Proteome of Streptococcus pneumoniae R800 cells exposed to a low dose of bacitracin [1-384 of 1153]

Wild-type Streptococcus pneumoniae R800, a laboratory strain of the R6 lineage, was grown in Todd-Hewitt broth with yeast extract and exposed to 1 µg/ml bacitracin for 45 minutes. Bacitracin binds undecaprenyl pyrophosphate, the lipid carrier recycled during cell wall synthesis, and so blocks peptidoglycan synthesis. Cells were sonicated and solubilized with the detergent Fos-choline 12, and the lysate was cleared by ultracentrifugation before isobaric labelling and fractionated LC-MS/MS.

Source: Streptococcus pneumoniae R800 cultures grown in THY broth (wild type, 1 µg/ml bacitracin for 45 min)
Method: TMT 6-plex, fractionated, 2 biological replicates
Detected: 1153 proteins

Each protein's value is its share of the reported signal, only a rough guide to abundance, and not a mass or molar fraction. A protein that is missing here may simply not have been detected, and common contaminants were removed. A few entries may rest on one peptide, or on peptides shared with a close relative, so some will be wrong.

| Rank | Symbol | Protein name | Amount (%) |
| --- | --- | --- | --- |
| 1 | dnaK | Chaperone protein DnaK | 1.2 |
| 2 | gapA | Glyceraldehyde-3-phosphate dehydrogenase | 1.2 |
| 3 | eno | Enolase | 1.2 |
| 4 | spxB | Pyruvate oxidase | 1.1 |
| 5 | tuf | Elongation factor Tu | 1.1 |
| 6 | fusA | Elongation factor G | 1 |
| 7 | adhE | Aldehyde-alcohol dehydrogenase | 0.95 |
| 8 | pgk | Phosphoglycerate kinase | 0.93 |
| 9 | rpsA | Ribosomal protein S1 | 0.75 |
| 10 | malX | Maltodextrin-binding protein | 0.7 |
| 11 | tig | Trigger factor | 0.68 |
| 12 | amiA | ABC transporter substrate-binding protein-oligopeptide transport | 0.67 |
| 13 | fba | Fructose-1,6-bisphosphate aldolase, class II | 0.64 |
| 14 | rpoC | DNA-directed RNA polymerase subunit beta' | 0.64 |
| 15 | pepO | Endopeptidase O | 0.64 |
| 16 | pykF | Pyruvate kinase | 0.64 |
| 17 | spr0747 | ABC transporter substrate-binding protein PnrA-like domain-containing protein | 0.62 |
| 18 | bgaA | Beta-galactosidase | 0.61 |
| 19 | ptsI | Phosphoenolpyruvate-protein phosphotransferase | 0.57 |
| 20 | tsf | Elongation factor Ts | 0.55 |
| 21 | rpoB | DNA-directed RNA polymerase subunit beta | 0.55 |
| 22 | pepN | Aminopeptidase | 0.54 |
| 23 | rplA | Large ribosomal subunit protein uL1 | 0.54 |
| 24 | rplB | Large ribosomal subunit protein uL2 | 0.52 |
| 25 | pflB | Formate acetyltransferase | 0.52 |
| 26 | carB | Carbamoyl phosphate synthase large chain | 0.51 |
| 27 | glmS | Glutamine--fructose-6-phosphate aminotransferase [isomerizing] | 0.5 |
| 28 | groEL | Chaperonin GroEL | 0.49 |
| 29 | rplL | Large ribosomal subunit protein bL12 | 0.48 |
| 30 | lacD | Tagatose 1,6-diphosphate aldolase | 0.46 |
| 31 | alaS | Alanine--tRNA ligase | 0.46 |
| 32 | ldh | L-lactate dehydrogenase | 0.44 |
| 33 | rpsB | Small ribosomal subunit protein uS2 | 0.44 |
| 34 | spr1625 | Stress response regulator gls24 homolog | 0.43 |
| 35 | aliA | ABC transporter substrate-binding protein-oligopeptide transport | 0.43 |
| 36 | infB | Translation initiation factor IF-2 | 0.43 |
| 37 | gpmA | 2,3-bisphosphoglycerate-dependent phosphoglycerate mutase | 0.4 |
| 38 | manL | Phosphotransferase system, mannose-specific EIIAB | 0.39 |
| 39 | SPD_1865 | Alcohol dehydrogenase, zinc-containing | 0.39 |
| 40 | SPD_0773 | PTS system, fructose specific IIABC components | 0.39 |
| 41 | pgm | Phosphoglucomutase | 0.38 |
| 42 | rpsD | Small ribosomal subunit protein uS4 | 0.38 |
| 43 | ileS | Isoleucine--tRNA ligase | 0.38 |
| 44 | gdhA | Glutamate dehydrogenase | 0.36 |
| 45 | tpiA | Triosephosphate isomerase | 0.36 |
| 46 | typA | GTP-binding protein TypA/BipA (Tyrosine phosphorylated protein A) | 0.36 |
| 47 | rplC | Large ribosomal subunit protein uL3 | 0.35 |
| 48 | rplV | Large ribosomal subunit protein uL22 | 0.35 |
| 49 | pgi | Glucose-6-phosphate isomerase | 0.35 |
| 50 | pepV | Dipeptidase PepV | 0.35 |
| 51 | tkt | Transketolase | 0.35 |
| 52 | rplD | Large ribosomal subunit protein uL4 | 0.35 |
| 53 | rpsE | Small ribosomal subunit protein uS5 | 0.34 |
| 54 | malP | Alpha-1,4 glucan phosphorylase | 0.34 |
| 55 | rplJ | Large ribosomal subunit protein uL10 | 0.34 |
| 56 | glyS | Glycine--tRNA ligase beta subunit | 0.34 |
| 57 | pnp | Polyribonucleotide nucleotidyltransferase | 0.33 |
| 58 | asnA | Aspartate--ammonia ligase | 0.33 |
| 59 | glyA | Serine hydroxymethyltransferase | 0.33 |
| 60 | SPD_0403 | DhaL domain-containing protein | 0.33 |
| 61 | fabF | 3-oxoacyl-[acyl-carrier-protein] synthase 2 | 0.33 |
| 62 | nrdE | Ribonucleoside-diphosphate reductase | 0.33 |
| 63 | prsA | Foldase protein PrsA | 0.32 |
| 64 | rpsH | Small ribosomal subunit protein uS8 | 0.32 |
| 65 | nox | NADH oxidase | 0.32 |
| 66 | hup | DNA-binding protein HU | 0.32 |
| 67 | nagA | N-acetylglucosamine-6-phosphate deacetylase | 0.32 |
| 68 | rafE | Sugar ABC transporter, sugar-binding protein | 0.31 |
| 69 | ftsZ | Cell division protein FtsZ | 0.31 |
| 70 | gltX | Glutamate--tRNA ligase | 0.31 |
| 71 | secA | Protein translocase subunit SecA | 0.31 |
| 72 | rplE | Large ribosomal subunit protein uL5 | 0.31 |
| 73 | ftsH | ATP-dependent zinc metalloprotease FtsH | 0.31 |
| 74 | argS | Arginine--tRNA ligase | 0.31 |
| 75 | ply | Pneumolysin | 0.3 |
| 76 | valS | Valine--tRNA ligase | 0.29 |
| 77 | galE | UDP-glucose 4-epimerase | 0.29 |
| 78 | rpoA | DNA-directed RNA polymerase subunit alpha | 0.29 |
| 79 | ABC-SBP | ABC transporter substrate-binding protein-iron transport | 0.29 |
| 80 | imdH | Inosine-5'-monophosphate dehydrogenase | 0.29 |
| 81 | pepC | Aminopeptidase C | 0.29 |
| 82 | aliB | Oligopeptide-binding protein AliB | 0.28 |
| 83 | tyrS | Tyrosine--tRNA ligase | 0.28 |
| 84 | rplO | Large ribosomal subunit protein uL15 | 0.27 |
| 85 | rpsM | Small ribosomal subunit protein uS13 | 0.27 |
| 86 | gnd | 6-phosphogluconate dehydrogenase, decarboxylating | 0.27 |
| 87 | rplK | Large ribosomal subunit protein uL11 | 0.27 |
| 88 | guaA | GMP synthase [glutamine-hydrolyzing] | 0.27 |
| 89 | prtA | Cell wall-associated serine proteinase PrtA | 0.27 |
| 90 | atpD | ATP synthase subunit beta | 0.27 |
| 91 | lysS | Lysine--tRNA ligase | 0.26 |
| 92 | rplF | Large ribosomal subunit protein uL6 | 0.26 |
| 93 | rpsC | Small ribosomal subunit protein uS3 | 0.26 |
| 94 | pfkA | ATP-dependent 6-phosphofructokinase | 0.26 |
| 95 | msmK | ABC transporter ATP-binding protein-multiple sugar transport | 0.26 |
| 96 | rpsQ | Small ribosomal subunit protein uS17 | 0.25 |
| 97 | clpE | ATP-dependent Clp protease ATP-binding subunit ClpE | 0.25 |
| 98 | spr1962 | Band 7 domain-containing protein | 0.25 |
| 99 | proS | Proline--tRNA ligase | 0.25 |
| 100 | ppc | Phosphoenolpyruvate carboxylase | 0.25 |
| 101 | dpr | DNA binding protein starved cells-like peroxide resistance protein | 0.24 |
| 102 | fabK | Trans-2-enoyl-ACP reductase II | 0.24 |
| 103 | glnA | Glutamine synthetase, type I | 0.24 |
| 104 | iga | Immunoglobulin A1 protease | 0.24 |
| 105 | nagB | Glucosamine-6-phosphate deaminase | 0.24 |
| 106 | gatB | Aspartyl/glutamyl-tRNA(Asn/Gln) amidotransferase subunit B | 0.24 |
| 107 | aspS | Aspartate--tRNA ligase | 0.23 |
| 108 | rplN | Large ribosomal subunit protein uL14 | 0.23 |
| 109 | atpA | ATP synthase subunit alpha | 0.23 |
| 110 | divIVA | Cell division protein DivIVA | 0.22 |
| 111 | frr | Ribosome-recycling factor | 0.22 |
| 112 | rpmC | Large ribosomal subunit protein uL29 | 0.22 |
| 113 | ftsA | Cell division protein FtsA | 0.22 |
| 114 | gtfA | Sucrose phosphorylase | 0.22 |
| 115 | rplR | Large ribosomal subunit protein uL18 | 0.22 |
| 116 | lctO | Lactate oxidase | 0.22 |
| 117 | rpsJ | Small ribosomal subunit protein uS10 | 0.22 |
| 118 | galU | UTP--glucose-1-phosphate uridylyltransferase | 0.22 |
| 119 | adk | Adenylate kinase | 0.22 |
| 120 | zmpB | Zinc metalloprotease ZmpB | 0.22 |
| 121 | pheT | Phenylalanine--tRNA ligase beta subunit | 0.22 |
| 122 | purA | Adenylosuccinate synthetase | 0.21 |
| 123 | rpmB | Large ribosomal subunit protein bL28 | 0.21 |
| 124 | ackA | Acetate kinase | 0.21 |
| 125 | hpt | Hypoxanthine-guanine phosphoribosyltransferase | 0.21 |
| 126 | ABC-NBD | ABC transporter domain-containing protein | 0.21 |
| 127 | pepT | Peptidase T | 0.21 |
| 128 | spr1221 | Prephenate dehydratase | 0.21 |
| 129 | efp | Elongation factor P | 0.2 |
| 130 | rny | Ribonuclease Y | 0.2 |
| 131 | upp | Uracil phosphoribosyltransferase | 0.2 |
| 132 | ppaC | Probable manganese-dependent inorganic pyrophosphatase | 0.2 |
| 133 | merA | Oxidoreductase (Mercury (II) reductase) | 0.2 |
| 134 | rpsG | Small ribosomal subunit protein uS7 | 0.2 |
| 135 | pepB | Group B oligopeptidase | 0.2 |
| 136 | gapN | Glyceraldehyde-3-phosphate dehydrogenase, NADP-dependent | 0.2 |
| 137 | atpF | ATP synthase subunit b | 0.2 |
| 138 | ychF | Ribosome-binding ATPase YchF | 0.2 |
| 139 | pepQ | Dipeptidase | 0.2 |
| 140 | galK | Galactokinase | 0.19 |
| 141 | spr0554 | D-alanyl-D-alanine carboxypeptidase-like core domain-containing protein | 0.19 |
| 142 | gatA | Glutamyl-tRNA(Gln) amidotransferase subunit A | 0.19 |
| 143 | metG | Methionine--tRNA ligase | 0.19 |
| 144 | glnH | ABC transporter substrate-binding protein-glutamine transport | 0.19 |
| 145 | pepS | Aminopeptidase | 0.19 |
| 146 | spr0931 | Extracellular protein | 0.19 |
| 147 | greA | Transcription elongation factor GreA | 0.19 |
| 148 | SPD_1098 | Amino acid ABC transporter, amino acid-binding protein/permease protein | 0.18 |
| 149 | prfC | Peptide chain release factor 3 | 0.18 |
| 150 | ffh | Signal recognition particle protein | 0.18 |
| 151 | asnS | Asparagine--tRNA ligase | 0.18 |
| 152 | deoB | Phosphopentomutase | 0.18 |
| 153 | dexB | Glucan 1,6-alpha-glucosidase | 0.18 |
| 154 | pyrG | CTP synthase | 0.17 |
| 155 | fabG | 3-oxoacyl-(Acyl-carrier-protein) reductase | 0.17 |
| 156 | accC | Biotin carboxylase | 0.17 |
| 157 | nusA | Transcription termination/antitermination protein NusA | 0.17 |
| 158 | lytC | 1,4-beta-N-acetylmuramidase, putative | 0.17 |
| 159 | cshA | DEAD-box ATP-dependent RNA helicase CshA | 0.17 |
| 160 | thrC | Threonine synthase | 0.17 |
| 161 | zwf | Glucose-6-phosphate 1-dehydrogenase | 0.17 |
| 162 | rpsF | Small ribosomal subunit protein bS6 | 0.17 |
| 163 | rplQ | Large ribosomal subunit protein bL17 | 0.17 |
| 164 | sufB | FeS assembly protein SufB | 0.17 |
| 165 | nrdD | Anaerobic ribonucleoside-triphosphate reductase | 0.17 |
| 166 | SPD_0262 | PTS system, mannose/fructose/sorbose family protein, IID component | 0.17 |
| 167 | SPD_1619 | Capsular polysaccharide biosynthesis protein, putative | 0.17 |
| 168 | SPD_0377 | Aspartokinase | 0.16 |
| 169 | der | GTPase Der | 0.16 |
| 170 | pepA | Glutamyl aminopeptidase | 0.16 |
| 171 | spr0309 | UPF0371 protein spr0309 | 0.16 |
| 172 | recA | Protein RecA | 0.16 |
| 173 | trpS | Tryptophan--tRNA ligase | 0.16 |
| 174 | rpoD | RNA polymerase sigma factor SigA | 0.16 |
| 175 | pbpA | Penicillin-binding protein 1A | 0.16 |
| 176 | pyrC | Dihydroorotase | 0.16 |
| 177 | spr0820 | Dehydrogenase family protein, saccharopine dehydrogenase | 0.16 |
| 178 | ezrA | Septation ring formation regulator EzrA | 0.16 |
| 179 | phoU | Phosphate-specific transport system accessory protein PhoU | 0.15 |
| 180 | SPD_0265 | Alcohol dehydrogenase, zinc-containing | 0.15 |
| 181 | rpsI | Small ribosomal subunit protein uS9 | 0.15 |
| 182 | rplW | Large ribosomal subunit protein uL23 | 0.15 |
| 183 | ilvC | Ketol-acid reductoisomerase (NADP(+)) | 0.15 |
| 184 | grpE | Protein GrpE | 0.15 |
| 185 | pspA | Pneumococcal surface protein A | 0.15 |
| 186 | rpsS | Small ribosomal subunit protein uS19 | 0.15 |
| 187 | rpmA | Large ribosomal subunit protein bL27 | 0.15 |
| 188 | purB | Adenylosuccinate lyase | 0.15 |
| 189 | rplT | Large ribosomal subunit protein bL20 | 0.15 |
| 190 | rplS | Large ribosomal subunit protein bL19 | 0.15 |
| 191 | spr1056 | Uncharacterized protein | 0.15 |
| 192 | pulI | Thermostable pullulanase | 0.15 |
| 193 | serS | Serine--tRNA ligase | 0.15 |
| 194 | rnj | Ribonuclease J | 0.15 |
| 195 | thrS | Threonine--tRNA ligase | 0.15 |
| 196 | polA | DNA polymerase I | 0.15 |
| 197 | SPD_1463 | ABC transporter, substrate binding lipoprotein | 0.15 |
| 198 | rplP | Large ribosomal subunit protein uL16 | 0.15 |
| 199 | aga | Alpha-galactosidase | 0.15 |
| 200 | hom | Homoserine dehydrogenase | 0.15 |
| 201 | fabD | Malonyl CoA-acyl carrier protein transacylase | 0.14 |
| 202 | lepA | Elongation factor 4 | 0.14 |
| 203 | pyrE | Orotate phosphoribosyltransferase | 0.14 |
| 204 | rpsT | Small ribosomal subunit protein bS20 | 0.14 |
| 205 | gyrA | DNA gyrase subunit A | 0.14 |
| 206 | trhO | tRNA uridine(34) hydroxylase | 0.14 |
| 207 | gor | Glutathione oxidoreductase | 0.14 |
| 208 | trxA | Thioredoxin | 0.14 |
| 209 | murD | UDP-N-acetylmuramoylalanine--D-glutamate ligase | 0.14 |
| 210 | topA | DNA topoisomerase 1 | 0.14 |
| 211 | clpL | ATP-dependent protease ATP-binding subunit | 0.14 |
| 212 | spr1332 | NADP-dependent oxidoreductase domain-containing protein | 0.14 |
| 213 | SPD_0151 | Lipoprotein | 0.14 |
| 214 | yfiA | Ribosome hibernation promoting factor | 0.14 |
| 215 | amiE | Oligopeptide ABC transporter, ATP-binding protein AmiE | 0.14 |
| 216 | SPD_0686 | Efflux transporter, RND family protein, MFP subunit | 0.14 |
| 217 | gyrB | DNA gyrase subunit B | 0.14 |
| 218 | prfA | Peptide chain release factor 1 | 0.14 |
| 219 | SPD_1380 | Cell shape-determining protein | 0.14 |
| 220 | rpsU | Small ribosomal subunit protein bS21 | 0.14 |
| 221 | rpmE2 | Large ribosomal subunit protein bL31B | 0.14 |
| 222 | glmM | Phosphoglucosamine mutase | 0.13 |
| 223 | lemA | LemA protein | 0.13 |
| 224 | gki | Glucokinase | 0.13 |
| 225 | spr1277 | Nicotinate phosphoribosyltransferase | 0.13 |
| 226 | rpsR | Small ribosomal subunit protein bS18 | 0.13 |
| 227 | rpmI | Large ribosomal subunit protein bL35 | 0.13 |
| 228 | acpP | Acyl carrier protein | 0.13 |
| 229 | dnaJ | Chaperone protein DnaJ | 0.13 |
| 230 | SPD_1034 | Hydrolase, haloacid dehalogenase-like family protein | 0.13 |
| 231 | pyrDA | Probable dihydroorotate dehydrogenase A (fumarate) | 0.13 |
| 232 | sphtra | Serine protease | 0.13 |
| 233 | rplX | Large ribosomal subunit protein uL24 | 0.13 |
| 234 | SPD_1571 | Oligoendopeptidase F, putative | 0.13 |
| 235 | rpsL | Small ribosomal subunit protein uS12 | 0.13 |
| 236 | fabM | Trans-2-decenoyl-[acyl-carrier-protein] isomerase | 0.13 |
| 237 | murC | UDP-N-acetylmuramate--L-alanine ligase | 0.13 |
| 238 | pstB1 | Phosphate import ATP-binding protein PstB 1 | 0.13 |
| 239 | SPD_0560 | PTS system, IIB component, putative | 0.13 |
| 240 | ptsG | PTS glucose-specific enzyme IIABC component | 0.13 |
| 241 | SPD_1206 | UPF0342 protein SPD_1206 | 0.13 |
| 242 | SPD_0090 | ABC transporter, substrate-binding protein | 0.13 |
| 243 | lacB | Galactose-6-phosphate isomerase subunit LacB | 0.13 |
| 244 | pacL | P-type ATPase-calcium transporter | 0.13 |
| 245 | SPD_0541 | Nitroreductase family protein | 0.12 |
| 246 | rpsN | Small ribosomal subunit protein uS14 | 0.12 |
| 247 | cshB | DEAD-box ATP-dependent RNA helicase CshB | 0.12 |
| 248 | rplM | 50S ribosomal protein L13 | 0.12 |
| 249 | spr1738 | Probable transcriptional regulatory protein spr1738 | 0.12 |
| 250 | accD | Acetyl-coenzyme A carboxylase carboxyl transferase subunit beta | 0.12 |
| 251 | spr0058 | HTH gntR-type domain-containing protein | 0.12 |
| 252 | spr1393 | peptidylprolyl isomerase | 0.12 |
| 253 | spr1994 | tRNA-dihydrouridine synthase | 0.12 |
| 254 | fruB | Tagatose-6-phosphate kinase | 0.12 |
| 255 | SPD_2025 | ABC transporter, substrate-binding protein, putative | 0.12 |
| 256 | treP | Phosphotransferase system, trehalose-specific IIBC component | 0.12 |
| 257 | SPD_0802 | S1 RNA binding domain | 0.12 |
| 258 | pulA | Alkaline amylopullulanase | 0.12 |
| 259 | spr1626 | UPF0337 protein spr1626 | 0.12 |
| 260 | clpX | ATP-dependent Clp protease ATP-binding subunit ClpX | 0.12 |
| 261 | rocS | Regulator of chromosome segregation | 0.12 |
| 262 | eep | Zinc metalloprotease | 0.12 |
| 263 | stkP | Serine/threonine-protein kinase StkP | 0.12 |
| 264 | SPD_0554 | ABC transporter, ATP-binding protein | 0.12 |
| 265 | pta | Phosphate acetyltransferase | 0.12 |
| 266 | ilvD | Dihydroxy-acid dehydratase | 0.11 |
| 267 | pheS | Phenylalanine--tRNA ligase alpha subunit | 0.11 |
| 268 | livJ | ABC transporter substrate-binding protein-branched chain amino acid transport | 0.11 |
| 269 | def | Peptide deformylase | 0.11 |
| 270 | metK | S-adenosylmethionine synthase | 0.11 |
| 271 | nrdF | Ribonucleoside-diphosphate reductase subunit beta | 0.11 |
| 272 | map | Methionine aminopeptidase | 0.11 |
| 273 | cysS | Cysteine--tRNA ligase | 0.11 |
| 274 | accB | Biotin carboxyl carrier protein of acetyl-CoA carboxylase | 0.11 |
| 275 | lacR | Lactose phosphotransferase system repressor | 0.11 |
| 276 | licC | Choline-phosphate cytidylyltransferase | 0.11 |
| 277 | purR | Pur operon repressor PurR | 0.11 |
| 278 | prs2 | Putative ribose-phosphate pyrophosphokinase 2 | 0.11 |
| 279 | rpsK | Small ribosomal subunit protein uS11 | 0.11 |
| 280 | tarI | Ribitol-5-phosphate cytidylyltransferase | 0.11 |
| 281 | rplI | Large ribosomal subunit protein bL9 | 0.11 |
| 282 | malQ | 4-alpha-glucanotransferase | 0.11 |
| 283 | pbpX | Penicillin-binding protein 2X | 0.11 |
| 284 | pyrB | Aspartate carbamoyltransferase catalytic subunit | 0.11 |
| 285 | SPD_1510 | Phospho-2-dehydro-3-deoxyheptonate aldolase | 0.11 |
| 286 | gpsA | Glycerol-3-phosphate dehydrogenase [NAD(P)+] | 0.11 |
| 287 | mecA | Adapter protein MecA | 0.11 |
| 288 | SPD_0412 | Amino acid ABC transporter, amino acid-binding protein/permease protein | 0.11 |
| 289 | pcsB | Peptidoglycan hydrolase PcsB | 0.11 |
| 290 | lguL | Lactoylglutathione lyase | 0.11 |
| 291 | mnmG | tRNA uridine 5-carboxymethylaminomethyl modification enzyme MnmG | 0.11 |
| 292 | hsdM | Type I restriction modification enzyme methylase subunit | 0.11 |
| 293 | mutS2 | Endonuclease MutS2 | 0.11 |
| 294 | SPD_0726 | Purine nucleoside phosphorylase | 0.1 |
| 295 | pck | Choline kinase | 0.1 |
| 296 | scrA | Phosphotransferase system enzyme II | 0.1 |
| 297 | cbf1 | Cmp-binding-factor 1 | 0.1 |
| 298 | capD | CapD protein, required for the biosynthesis of type 1 capsular polysaccharide | 0.1 |
| 299 | pmi | Mannose-6-phosphate isomerase | 0.1 |
| 300 | ddl | D-alanine--D-alanine ligase | 0.1 |
| 301 | SPD_0341 | RNA methylase family protein UPF0020, putative | 0.1 |
| 302 | phtE | Pneumococcal histidine triad protein E | 0.1 |
| 303 | appA | ABC transporter substrate-binding protein-oligopeptide transport | 0.1 |
| 304 | obg | GTPase Obg | 0.1 |
| 305 | rluB | Pseudouridine synthase | 0.1 |
| 306 | spr1424 | Nucleotide-binding protein spr1424 | 0.1 |
| 307 | arcB | Ornithine carbamoyltransferase, catabolic | 0.1 |
| 308 | sodA | Superoxide dismutase | 0.1 |
| 309 | SPD_0671 | ABC transporter, ATP-binding protein | 0.099 |
| 310 | bta | Bacterocin transport accessory protein | 0.099 |
| 311 | hisS | Histidine--tRNA ligase | 0.099 |
| 312 | atpG | ATP synthase gamma chain | 0.098 |
| 313 | spr0174 | SP-0191-like C-terminal domain-containing protein | 0.098 |
| 314 | ligA | DNA ligase | 0.098 |
| 315 | aldR | Transcription regulator | 0.098 |
| 316 | SPD_1765 | Endopeptidase La | 0.098 |
| 317 | SPD_1019 | Ribosome biogenesis GTPase A | 0.098 |
| 318 | spr0652 | DegV domain-containing protein spr0652 | 0.097 |
| 319 | accA | Acetyl-coenzyme A carboxylase carboxyl transferase subunit alpha | 0.097 |
| 320 | spr0772 | FeS assembly protein SufD | 0.097 |
| 321 | pstB | Phosphate import ATP-binding protein PstB | 0.097 |
| 322 | smc | Chromosome partition protein Smc | 0.097 |
| 323 | pgdA | Peptidoglycan-N-acetylglucosamine deacetylase | 0.096 |
| 324 | yidC | Membrane protein insertase YidC | 0.096 |
| 325 | prs1 | Ribose-phosphate pyrophosphokinase 1 | 0.095 |
| 326 | parE | DNA topoisomerase 4 subunit B | 0.095 |
| 327 | ftsX | Cell division protein FtsX | 0.094 |
| 328 | SPD_0249 | Luciferase-like domain-containing protein | 0.094 |
| 329 | SPD_1072 | Serine/threonine-protein kinase MRCK beta | 0.093 |
| 330 | nusG | Transcription termination/antitermination protein NusG | 0.093 |
| 331 | amiC | Oligopeptide transport system permease protein AmiC | 0.093 |
| 332 | SPD_0954 | ABC transporter substrate binding protein | 0.093 |
| 333 | ctpE | P-type ATPase-metal cation transport | 0.093 |
| 334 | leuS | Leucine--tRNA ligase | 0.092 |
| 335 | galT2 | Galactose-1-phosphate uridylyltransferase 2 | 0.092 |
| 336 | pyrR | Bifunctional protein PyrR | 0.092 |
| 337 | SPD_1728 | Uncharacterized protein | 0.092 |
| 338 | psaB | ABC transporter ATP-binding protein-manganese transport | 0.092 |
| 339 | ppiA | Peptidyl-prolyl cis-trans isomerase | 0.091 |
| 340 | tgt | Queuine tRNA-ribosyltransferase | 0.091 |
| 341 | fhs | Formate--tetrahydrofolate ligase | 0.091 |
| 342 | lacA | Galactose-6-phosphate isomerase subunit LacA | 0.09 |
| 343 | dapH | 2,3,4,5-tetrahydropyridine-2,6-dicarboxylate N-acetyltransferase | 0.088 |
| 344 | cbpA | Choline binding protein A | 0.088 |
| 345 | spr0552 | Glutamyl aminopeptidase | 0.088 |
| 346 | spr1170 | Sugar-phosphatase | 0.088 |
| 347 | arcC | Carbamate kinase | 0.088 |
| 348 | dexS | Dextran glucosidase | 0.088 |
| 349 | hslO | 33 kDa chaperonin | 0.088 |
| 350 | spr0391 | General stress protein, Gls24 family | 0.088 |
| 351 | phtD | Pneumococcal histidine triad protein D | 0.088 |
| 352 | aspC | Potential aminotransferase | 0.087 |
| 353 | mnmE | tRNA modification GTPase MnmE | 0.086 |
| 354 | ABC-MSD | ABC3 transporter permease C-terminal domain-containing protein | 0.086 |
| 355 | amiF | ABC transporter ATP-binding protein-oligopeptide transport | 0.086 |
| 356 | rbfA | Ribosome-binding factor A | 0.086 |
| 357 | xth | Exodeoxyribonuclease III | 0.086 |
| 358 | ftsY | Signal recognition particle receptor FtsY | 0.085 |
| 359 | ftsE | Cell division ATP-binding protein FtsE | 0.085 |
| 360 | dnaN | Beta sliding clamp | 0.085 |
| 361 | lpdA | Dihydrolipoyl dehydrogenase | 0.085 |
| 362 | SPD_1241 | Exported hydrophilic protein | 0.084 |
| 363 | murA-2 | UDP-N-acetylglucosamine 1-carboxyvinyltransferase | 0.084 |
| 364 | secY | Protein translocase subunit SecY | 0.084 |
| 365 | SPD_1320 | Glycerol uptake facilitator protein, putative | 0.083 |
| 366 | SPD_1528 | ABC transporter, ATP-binding protein | 0.083 |
| 367 | deoD | Purine nucleoside phosphorylase DeoD-type | 0.082 |
| 368 | spr1101 | Uncharacterized restriction enzyme, interrupted-C | 0.082 |
| 369 | apt | Adenine phosphoribosyltransferase | 0.082 |
| 370 | SPD_1190 | Atz/Trz family protein | 0.082 |
| 371 | relA | GTP pyrophosphokinase | 0.082 |
| 372 | rsmA | Ribosomal RNA small subunit methyltransferase A | 0.082 |
| 373 | scrK | Fructokinase | 0.081 |
| 374 | ptsH | Histidine-containing phosphocarrier protein of the PTS | 0.081 |
| 375 | era | GTPase Era | 0.081 |
| 376 | lepB | Signal peptidase I | 0.081 |
| 377 | rex | Redox-sensing transcriptional repressor Rex | 0.08 |
| 378 | rpmG3 | Large ribosomal subunit protein bL33C | 0.08 |
| 379 | SPD_1333 | 3-carboxymuconate cyclase | 0.08 |
| 380 | SPD_0559 | PTS system IIA component, putative | 0.08 |
| 381 | pcrA | ATP-dependent DNA helicase | 0.079 |
| 382 | hprK | HPr kinase/phosphorylase | 0.078 |
| 383 | phpP | Protein phosphatase PhpP | 0.078 |
| 384 | infC | Translation initiation factor IF-3 | 0.078 |

DnaK, GAPDH, enolase and pyruvate oxidase head the list alongside the elongation factors. Beta-galactosidase BgaA and tagatose-1,6-bisphosphate aldolase LacD rank fairly high; both contribute to galactose utilization.